# SERPINB8 Serpin B8 in Homo sapiens (entries 1 to 289 of 578)

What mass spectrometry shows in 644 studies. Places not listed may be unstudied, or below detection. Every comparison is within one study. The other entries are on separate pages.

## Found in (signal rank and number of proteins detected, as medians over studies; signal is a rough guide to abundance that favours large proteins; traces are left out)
• sweat; #80 of 920 (2 studies, 75 to 86)
• stratum corneum; #190 of 1800 (2 studies, 62 to 330)
• skin epidermis; #99 of 240 (1 study)
• dental calculus (microbial community with Homo sapiens); #66 of 100 (1 study)
• blood neutrophils; #410 of 3900 (8 studies, middle half 250 to 1400)
• SIG-M5 cells; #530 of 5800 (1 study)
• intermediate monocytes; #490 of 4100 (1 study)
• monocytes; #420 of 2900 (4 studies, 300 to 540)
• placenta; #420 of 2500 (1 study)
• colorectal adenoma; #630 of 5200 (2 studies, 510 to 740)
• OCI-AML2 cells; #640 of 5200 (2 studies, 440 to 830)
• monocytes (Homo sapiens with Zika virus); #470 of 2800 (1 study)
• gastric tumor tissue; #340 of 1500 (1 study)
• brain microvascular endothelial cells; #620 of 4900 (5 studies, 570 to 890)
• THP-1 cells (Homo sapiens with Semliki Forest virus); #640 of 4900 (1 study)
• lung microvascular endothelial cells; #640 of 4600 (1 study)
• thoracic aorta; #810 of 6800 (1 study)
• gastric tumor stroma; #440 of 1500 (1 study)
• leukemic stem/progenitor cells; #1000 of 7800 (1 study)
• gastric tumor tissue immune cells; #470 of 1600 (1 study)
• THP-1 macrophages (Homo sapiens with Vaccinia virus); #990 of 7200 (1 study)
• inner limiting membrane; #310 of 670 (1 study)
• mobilized peripheral blood CD34+ cells; #1100 of 8300 (1 study)
• mesangial cells; #1000 of 6800 (1 study)
• MOLM-13 cells; #1100 of 7600 (2 studies, 960 to 1200)
• bone marrow; #780 of 3800 (2 studies, 590 to 970)
• BJ-5ta cells; #1000 of 6400 (1 study)
• PL-21 cells; #970 of 5700 (1 study)
• EOL-1 cells; #980 of 5900 (1 study)
• intracranial artery; #270 of 420 (1 study)
• umbilical vein endothelial cells; #1000 of 5900 (3 studies, 960 to 1600)
• AGS cells; #970 of 5300 (3 studies, 780 to 2000)
• gingival fibroblasts (Homo sapiens with Human alphaherpesvirus 1); #970 of 5200 (1 study)
• adipose tissue mast cells; #730 of 3000 (1 study)
• WM239A cells; #1100 of 7200 (1 study)
• epidermis of skin equivalent; #820 of 3700 (1 study)
• endothelial cells; #900 of 4300 (1 study)
• SKM-1 cells; #1100 of 6000 (1 study)
• MRC-5 cells (Homo sapiens with Simian adenovirus Y25 with Severe acute respiratory syndrome coronavirus 2); #1100 of 5900 (1 study)
• U1 cells (Homo sapiens with Human immunodeficiency virus 1); #1100 of 6400 (1 study)
• skin organoid epidermis; #1200 of 7100 (1 study)
• Mono-Mac-6 cells; #1100 of 6000 (1 study)
• HaCaT cells (Homo sapiens with Human alphaherpesvirus 1); #1100 of 5800 (1 study)
• sputum; #730 of 2600 (1 study)
• OCI-AML5 cells; #1100 of 5900 (1 study)
• uterine fluid; #730 of 2400 (1 study)
• epiretinal membrane; #510 of 1200 (1 study)
• THP-1 macrophages; #1000 of 4800 (9 studies, middle half 850 to 1300)
• MM6 cells; #1200 of 5900 (1 study)
• ML-2 cells; #1100 of 5800 (1 study)
• neutrophils; #830 of 3100 (4 studies, 550 to 1300)
• SW1463 cells; #1400 of 8600 (1 study)
• peripheral blood mononuclear cells; #1200 of 5900 (5 studies, 640 to 1200)
• skin; #860 of 3200 (10 studies, middle half 680 to 1400)
• THP-1 cells; #1100 of 5000 (16 studies, middle half 960 to 1500)
• MV4-11 cells; #1200 of 6300 (6 studies, 650 to 1300)
• T24 cells; #1000 of 4400 (4 studies, 540 to 1200)
• monocyte-derived mature dendritic cells; #1000 of 3900 (1 study)
• kidney endothelial cells; #1500 of 8500 (1 study)
• cholangiocytes; #1400 of 7500 (1 study)
• HL-60 cells; #990 of 3800 (2 studies, 740 to 1200)
• AML blasts; #1200 of 5800 (2 studies, 900 to 1600)
• iPSC-derived microglia; #1300 of 6500 (3 studies, 470 to 2200)
• lung endothelial cells; #1500 of 8500 (1 study)
• K029A cells; #1300 of 6300 (1 study)
• blood outgrowth endothelial cells; #1500 of 8300 (1 study)
• MRC-5 cells; #1200 of 4700 (2 studies, 1100 to 1200)
• liver spheroids; #1300 of 5900 (1 study)
• IMR-90 cells; #1500 of 7500 (1 study)
• monocyte-derived mature dendritic cells (Homo sapiens with Human alphaherpesvirus 2); #1100 of 3900 (1 study)
• bile; #780 of 2000 (2 studies, 600 to 950)
• primary hepatocytes; #1300 of 5400 (2 studies)
• Jurkat cells; #1400 of 6300 (16 studies, middle half 1200 to 1700)
• foreskin fibroblasts; #1200 of 4900 (2 studies, 790 to 1600)
• ReN-derived astrocytes; #850 of 2300 (1 study)
• Calu-3 cells (Homo sapiens with Severe acute respiratory syndrome coronavirus 2); #1500 of 7400 (3 studies, 1500 to 4600)
• HFFF-TERT fibroblasts (Homo sapiens with Human betaherpesvirus 5); #1500 of 7000 (2 studies, 1100 to 1800)
• microglia; #1500 of 7200 (1 study)
• AML cells; #1400 of 5800 (4 studies, 880 to 2500)
• osteoblasts; #1500 of 7100 (1 study)
• pleura; #1300 of 5500 (1 study)
• monocyte-derived dendritic cells; #830 of 2100 (1 study)
• fibroblasts (Homo sapiens with human cytomegalovirus); #1500 of 6600 (1 study)
• EA.hy926 cells; #1600 of 7900 (2 studies, 1100 to 2100)
• skin mast cells; #970 of 2900 (1 study)
• head and neck squamous cell carcinoma tumor; #1700 of 9200 (1 study)
• brain endothelial cells; #1700 of 8500 (1 study)
• luminal progenitor cells; #1400 of 5800 (1 study)
• monocyte-derived mature dendritic cells (Homo sapiens with Human alphaherpesvirus 1); #1100 of 3900 (1 study)
• hTERT RPE-1 cells; #1500 of 7100 (3 studies, 1200 to 2100)
• H1299 cells; #1600 of 7300 (3 studies, 1400 to 3200)
• MIA PaCa-2 cells; #1400 of 5200 (11 studies, middle half 960 to 1500)
• tear fluid; #1000 of 3000 (5 studies, 60 to 1100)
• SNU-387 cells; #1500 of 6300 (2 studies, 1300 to 1700)
• bone marrow leukemic blasts; #880 of 2200 (1 study)
• bronchial epithelial cells (Homo sapiens with Severe acute respiratory syndrome coronavirus 2); #1400 of 5400 (1 study)
• giant cell tumor of bone cells; #1600 of 7000 (1 study)
• alveoli; #720 of 1400 (1 study)
• heart; #1300 of 4300 (2 studies, 970 to 1600)
• HFFF2 cells (Homo sapiens with Human betaherpesvirus 5); #1600 of 6800 (1 study)
• iPSC-derived macrophages; #1300 of 4500 (4 studies, 720 to 4800)
• 1BR3-hTERT cells; #1700 of 7400 (1 study)
• cardiac endothelial cells; #1800 of 8400 (1 study)
• bronchial epithelial cells; #1500 of 5500 (1 study)
• epithelium overlying fibroblastic foci; #1000 of 2500 (1 study)
• fibroblasts; #1600 of 6800 (5 studies, 1400 to 2200)
• kidney tubular epithelial cells; #1900 of 9200 (1 study)
• mature monocyte-derived dendritic cells (Homo sapiens with human herpesvirus 1); #1200 of 3800 (1 study)
• HaCaT cells; #1500 of 5800 (5 studies, 1100 to 2100)
• HFFF-TERT fibroblasts (Homo sapiens with human cytomegalovirus); #1600 of 5800 (1 study)
• LX-2 cells; #1800 of 7300 (2 studies, 1500 to 2000)
• liver endothelial cells; #1900 of 8400 (1 study)
• limbal epithelial stem cells; #1300 of 4100 (1 study)
• RPE1 cells; #1300 of 3800 (4 studies, 1100 to 2200)
• placenta barrier model; #1800 of 7000 (1 study)
• Panc-1 cells; #1700 of 6600 (3 studies, 1100 to 1900)
• mature monocyte-derived dendritic cells; #1300 of 3800 (1 study)
• keratinocytes; #1300 of 4000 (5 studies, 840 to 1900)
• dermal microvascular endothelial cells; #1700 of 6700 (2 studies, 1500 to 2000)
• bronchial epithelial cells (Homo sapiens with Severe acute respiratory syndrome-related coronavirus); #1600 of 5400 (1 study)
• organotypic epidermis; #1700 of 6700 (1 study)
• urothelial cells; #1900 of 7500 (1 study)
• OCI-AML3 cells; #1400 of 4300 (3 studies, 920 to 1900)
• cultured breast cell line; #1800 of 6900 (1 study)
• HFF-1 cells (Homo sapiens with Monkeypox virus); #1200 of 3000 (1 study)
• MCF10A cells; #1600 of 5600 (7 studies, 1200 to 3300)
• urothelial cells (Homo sapiens with BK polyomavirus); #1900 of 7500 (1 study)
• 3D bone model; #1200 of 3300 (1 study)
• macrophages; #1300 of 3600 (2 studies)
• mature monocyte-derived dendritic cells (Homo sapiens with human herpesvirus 2); #1400 of 3800 (1 study)
• H226 cells; #1200 of 3100 (1 study)
• MEG-01 cells; #1900 of 7300 (2 studies, 1100 to 2700)
• HPNE cells; #1600 of 4900 (1 study)
• skin fibroblasts; #1500 of 4300 (6 studies, 1100 to 2400)
• endothelial colony forming cells; #2000 of 8300 (1 study)
• HFFF2 cells; #1800 of 6700 (1 study)
• HUVEC; #1800 of 6500 (5 studies, 1000 to 1800)
• coronary artery endothelial cells; #1400 of 3900 (2 studies)
• CD8+ T cells; #1100 of 2100 (1 study)
• HUVEC-CS cells; #1800 of 5900 (1 study)
• osteosarcoma cells; #1900 of 7100 (1 study)
• nasal secretions; #860 of 1400 (1 study)
• ovary; #1400 of 3600 (2 studies, 690 to 2100)
• epidermis; #1100 of 2300 (3 studies, 140 to 1200)
• small airway; #1200 of 2600 (1 study)
• TIG-3 cells; #1900 of 6700 (1 study)
• internal thoracic artery endothelial cells; #1300 of 3000 (1 study)
• Ewing sarcoma cells; #2000 of 7300 (1 study)
• aortic endothelial cells; #1900 of 6100 (2 studies, 1600 to 2100)
• acute myeloid leukemia cells; #1600 of 4300 (1 study)
• myotubes; #1700 of 4800 (1 study)
• tubulointerstitium; #880 of 1300 (1 study)
• low-density neutrophils; #1400 of 3200 (1 study)
• monocyte-derived macrophages; #1700 of 5000 (8 studies, middle half 1400 to 2000)
• melanoma; #2100 of 7300 (3 studies, 2000 to 3600)
• AC16 cells (Homo sapiens with Severe acute respiratory syndrome coronavirus 2); #1600 of 4400 (1 study)
• bone marrow mesenchymal stem cells; #1800 of 5500 (2 studies, 1300 to 2300)
• NCI-H2030 cells; #1900 of 5600 (2 studies, 910 to 2800)
• pancreas; #2000 of 6200 (3 studies, 830 to 4300)
• dermal fibroblasts; #1900 of 5700 (9 studies, middle half 1800 to 2500)
• dermal lymphatic endothelial cells; #1700 of 4600 (1 study)
• BT-474 cells; #2200 of 8000 (2 studies, 1800 to 2700)
• DLD-1 cells; #2200 of 7800 (4 studies, 680 to 4200)
• chronic lymphocytic leukemia cells; #1600 of 3800 (3 studies, 1200 to 1700)
• LM2 cells; #2200 of 7400 (1 study)
• CD34+ bone marrow cells; #1600 of 4100 (1 study)
• HFFF-TERT fibroblasts; #2100 of 6900 (2 studies, 2000 to 2200)
• HFF-1 cells; #1700 of 4700 (4 studies, 1200 to 2700)
• SK-MEL-2 cells; #2000 of 6600 (1 study)
• PSN1 cells; #2400 of 8900 (1 study)
• HFFF-TERT fibroblasts (Homo sapiens with Vaccinia virus); #2100 of 6900 (2 studies, 2000 to 2200)
• RKO cells; #1900 of 5600 (8 studies, middle half 1600 to 2000)
• U-87 MG cells; #2200 of 7400 (3 studies, 1200 to 2800)
• fibroblasts (Homo sapiens with Murine respirovirus); #2200 of 7300 (1 study)
• cancer-associated fibroblasts; #2100 of 6700 (2 studies, 890 to 3300)
• iPSC-derived myoblasts; #1900 of 5700 (1 study)
• CD34+ hematopoietic stem/progenitor cells; #2100 of 7000 (1 study)
• OKF6/TERT1 cells; #1700 of 4100 (1 study)
• tonsil; #1800 of 5000 (1 study)
• valve interstitial cells; #2300 of 7600 (1 study)
• naive B cells; #1500 of 3300 (2 studies, 800 to 2200)
• Capan-2 cells; #1800 of 4900 (1 study)
• BLM cells; #2300 of 7700 (1 study)
• SK-N-BE(2) cells; #2300 of 7600 (1 study)
• BE(2)-C cells; #2300 of 7400 (1 study)
• honeycomb cyst airway; #1600 of 3500 (1 study)
• pancreatic stroma; #1200 of 2000 (1 study)
• skeletal muscle; #1500 of 3300 (2 studies, 1200 to 1800)
• SK-MEL-147 cells; #2400 of 8000 (1 study)
• podocytes; #1400 of 2900 (1 study)
• U937 cells; #2000 of 5400 (6 studies, 1300 to 2700)
• HT-1080 cells; #1900 of 5000 (5 studies, 910 to 2200)
• pericytes (Homo sapiens with Human immunodeficiency virus 1 with Severe acute respiratory syndrome coronavirus 2); #2200 of 6500 (1 study)
• SiHa cells (Homo sapiens with Human papillomavirus type 16); #1700 of 3900 (1 study)
• N/TERT keratinocytes; #1900 of 4700 (1 study)
• HGEK-16 gingival keratinocytes (Homo sapiens with Aggregatibacter aphrophilus); #1600 of 3300 (1 study)
• PC-3 cells; #2200 of 6600 (8 studies, middle half 2000 to 2300)
• LPS141 cells; #2200 of 6600 (1 study)
• HBEC3-KT cells; #1900 of 4600 (1 study)
• fibroblasts (Homo sapiens with Human betaherpesvirus 5); #2300 of 6900 (1 study)
• ovarian clear cell carcinoma cells; #2200 of 6100 (1 study)
• glioblastoma cells; #2300 of 7200 (3 studies, 1800 to 2600)
• peripheral blood leukemia cells; #2100 of 5600 (3 studies, 1300 to 2300)
• AC16 cells; #2200 of 6500 (2 studies)
• ARPE-19 cells; #2200 of 6600 (2 studies, 2000 to 2500)
• synovial membrane; #2300 of 7000 (1 study)
• HFF-1 cells (Homo sapiens with Human betaherpesvirus 5); #2000 of 5100 (1 study)
• SK-MEL-28 cells; #2900 of 11000 (1 study)
• lung tumor; #2300 of 6600 (3 studies, 1600 to 2800)
• A431 cells; #2200 of 6200 (4 studies, 1700 to 3600)
• Merkel cell carcinoma xenograft tumor (Homo sapiens with Mus musculus); #2900 of 11000 (1 study)
• HT-29 cells; #2700 of 9100 (3 studies, 1500 to 2900)
• pericytes (Homo sapiens with Severe acute respiratory syndrome coronavirus 2); #2300 of 6500 (1 study)
• CD8+ CAR-T cells; #2300 of 6400 (1 study)
• A673 cells; #2300 of 6300 (1 study)
• transplanted colon organoids; #2300 of 6700 (1 study)
• HPAF-II cells; #2000 of 4900 (1 study)
• prostate; #1500 of 2500 (1 study)
• bone marrow mesenchymal stromal cells; #2200 of 5800 (1 study)
• pericytes; #2300 of 6500 (1 study)
• ECRF24 cells; #1700 of 3300 (1 study)
• LN-229 cells; #1600 of 2900 (1 study)
• myoblasts (Homo sapiens with Zika virus); #1700 of 3300 (1 study)
• colorectal tumor; #2600 of 8000 (2 studies, 190 to 5100)
• pancreatic cancer cell lines; #1800 of 3500 (1 study)
• HGEK-16 gingival keratinocytes (Homo sapiens with Aggregatibacter actinomycetemcomitans); #1700 of 3300 (1 study)
• myoblasts; #1700 of 3400 (1 study)
• coronary artery smooth muscle cells; #1800 of 3800 (1 study)
• dental pulp stem cells; #2000 of 4400 (1 study)
• memory T cells; #2200 of 5500 (1 study)
• HGEK-16 gingival keratinocytes (Homo sapiens with Aggregatibacter aphrophilus with Aggregatibacter actinomycetemcomitans); #1700 of 3300 (1 study)
• MDA-MB-231 cells; #2300 of 5700 (17 studies, middle half 1900 to 3500)
• A549-hACE2 cells (Homo sapiens with Severe acute respiratory syndrome coronavirus 2); #2500 of 6700 (1 study)
• hepatocyte spheroids; #1700 of 3200 (3 studies, 1600 to 1900)
• glioblastoma stem cells; #1800 of 3400 (1 study)
• A549-hACE2 cells; #2500 of 6700 (1 study)
• peripheral blood AML blasts; #2300 of 5500 (1 study)
• HepG2 cells; #2800 of 8200 (7 studies, 2100 to 5500)
• SCC61 cells; #1800 of 3300 (1 study)
• A375 cells; #2400 of 6200 (10 studies, middle half 1700 to 2700)
• carotid atherosclerotic plaque; #2100 of 4400 (1 study)
• adrenal gland; #2500 of 6300 (3 studies, 2300 to 2800)
• THP-1 cells (Homo sapiens with Mycobacterium marinum); #1700 of 3100 (1 study)
• 1321N1 cells; #3300 of 11000 (1 study)
• U2OS cells; #2600 of 6700 (11 studies, middle half 1700 to 2900)
• KGN cells; #2000 of 4100 (3 studies, 1900 to 2400)
• iPSC-derived cardiomyocytes; #3000 of 8800 (2 studies, 1900 to 4100)
• naive T cells; #2400 of 5400 (1 study)
• HGEK-16 gingival keratinocytes; #1800 of 3100 (1 study)
• olfactory neuroepithelial cells; #1700 of 2900 (1 study)
• JHOC-5 cells; #2700 of 6900 (2 studies, 2400 to 3000)
• HMEC-1 cells; #1900 of 3300 (1 study)
• MelJuso cells; #1900 of 3400 (1 study)
• JSQ-3 cells; #1900 of 3300 (1 study)
• UM-UC-3 cells; #2400 of 5200 (1 study)
• esophagus; #2500 of 5900 (2 studies, 2300 to 2800)
• renal proximal tubular epithelial cells; #2900 of 7500 (1 study)
• MD55A3 cells; #2900 of 7700 (1 study)
• T cells; #2100 of 4000 (5 studies, 830 to 2800)
• vertebra; #2500 of 5700 (1 study)
• DKFZ-BT66 cells; #2500 of 5700 (1 study)
• ES-2 cells; #2300 of 4800 (1 study)
• embryoid bodies; #3200 of 9000 (1 study)
• cardiac fibroblasts; #2100 of 3900 (1 study)
• iPSC-derived endothelial cells; #2800 of 6700 (1 study)
• renal proximal tubular epithelial cells (Homo sapiens with BK polyomavirus); #2900 of 7500 (1 study)
• cultured adipocytes; #2600 of 6000 (1 study)
• SNU-C5 cells; #3000 of 8000 (1 study)
• breast; #2800 of 6600 (2 studies, 2500 to 3000)
• liver; #2400 of 4800 (11 studies, middle half 2300 to 3100)
• Hs 766T cells; #1800 of 2700 (1 study)
• EGI-1 cells; #2600 of 5800 (1 study)
• skull bone marrow; #2300 of 4300 (1 study)
• synovial fibroblasts; #2700 of 6000 (1 study)
• intestinal organoid monolayers (Homo sapiens with microbial community); #2800 of 6300 (1 study)
• lung; #3000 of 7300 (4 studies, 1100 to 4000)
• astrocytes (Homo sapiens with Severe acute respiratory syndrome coronavirus 2); #2600 of 5600 (1 study)
• DAOY cells; #2700 of 5900 (2 studies, 1300 to 4100)
• intestinal epithelial cell monolayers; #2600 of 5500 (1 study)
• ME-1 cells; #2700 of 5800 (1 study)
• granulosa cells; #2500 of 5200 (2 studies, 1900 to 3200)
• Tig120 fibroblasts; #2100 of 3500 (1 study)
• urothelial tumor cells; #2200 of 3700 (1 study)
• astrocytes; #2200 of 4000 (3 studies, 870 to 3000)
• pelvis; #2600 of 5400 (1 study)
• iPSC-derived astrocytes; #3000 of 6900 (3 studies, 2900 to 4200)
• A375R cells; #2700 of 5600 (1 study)
• CD4+CCR6+ T cells; #2500 of 5000 (1 study)
• OVCAR-8 cells; #2900 of 6300 (2 studies, 2400 to 3400)